**rudhira Breast carcinoma-amplified sequence 3 homolog in Drosophila melanogaster**

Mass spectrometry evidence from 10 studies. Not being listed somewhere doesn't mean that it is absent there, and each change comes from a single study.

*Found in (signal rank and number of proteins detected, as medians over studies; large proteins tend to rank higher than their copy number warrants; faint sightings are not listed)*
- S2R+ cells: no. 1600 of 4200 (1 study)
- preblastoderm embryo extract: no. 1300 of 2500 (1 study)
- midgut: no. 1300 of 2400 (1 study)
- head: no. 2900 of 5800 (2 studies, 2400 to 3300)
- prepupa: no. 3600 of 6900 (1 study)
- larva: no. 3100 of 5100 (2 studies)
- testis: no. 3500 of 5700 (1 study)

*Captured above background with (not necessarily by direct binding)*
- cytosolic V5-TurboID vs lacZ without TurboID [NeutrAvidin pull-downs of biotinylated proteins from fat body of Drosophila melanogaster larvae 6 h after wing imaginal disc ablation]: 120x (n=3)
- Golgi Mgat2-TurboID vs lacZ without TurboID [NeutrAvidin pull-downs of biotinylated proteins from fat body of non-ablated Drosophila melanogaster larvae, sampled at the 0 h time point]: quantified only in Golgi Mgat2-TurboID (n=3)
- cytosolic V5-TurboID vs lacZ without TurboID [NeutrAvidin pull-downs of biotinylated proteins from fat body of non-ablated Drosophila melanogaster larvae, sampled at the 0 h time point]: quantified only in cytosolic V5-TurboID (n=3)
- Golgi Mgat2-TurboID vs lacZ without TurboID [NeutrAvidin pull-downs of biotinylated proteins from fat body of non-ablated Drosophila melanogaster larvae, sampled at the 6 h time point]: 24x (n=3)
- Cmb:GFP with GFP nanobody-TurboID vs flies without Cmb:GFP [streptavidin pull-downs from testes lysates of Drosophila expressing GFP nanobody-TurboID]: 2.4x (n=3)